Bos taurus SLMAP – Sarcolemma associated protein

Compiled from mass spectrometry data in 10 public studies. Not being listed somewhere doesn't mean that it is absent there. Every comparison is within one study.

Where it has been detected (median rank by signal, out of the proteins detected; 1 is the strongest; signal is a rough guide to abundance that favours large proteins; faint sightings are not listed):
* testis — rank 120 of 4400 (1 study)
* granulosa cells — rank 480 of 4100 (1 study)
* cumulus cells — rank 740 of 2100 (1 study)
* skeletal muscle — rank 560 of 940 (1 study)
* corpus luteum — rank 1100 of 1700 (1 study)
* arcuate nucleus — rank 2700 of 4300 (1 study)
* kidney — rank 3100 of 5200 (1 study)

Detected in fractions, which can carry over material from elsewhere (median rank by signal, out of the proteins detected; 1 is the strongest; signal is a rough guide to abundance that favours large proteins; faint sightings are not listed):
* heart, mitochondria — rank 490 of 3500 (1 study)
* oviduct, decellularized extracellular matrix — rank 480 of 2500 (1 study)

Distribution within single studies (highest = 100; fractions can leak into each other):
* oviduct decellularized extracellular matrix 100, ovarian medulla decellularized extracellular matrix 30

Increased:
* conventional differentiation medium vs undifferentiated myoblasts in myoblast medium — primary bovine myoblast lines derived from skeletal muscle and expanded in culture — 2.5× (n=2)

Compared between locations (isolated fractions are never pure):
* endometrium vs oviduct — Bos taurus decellularized extracellular matrix — 6.1× lower (n=10)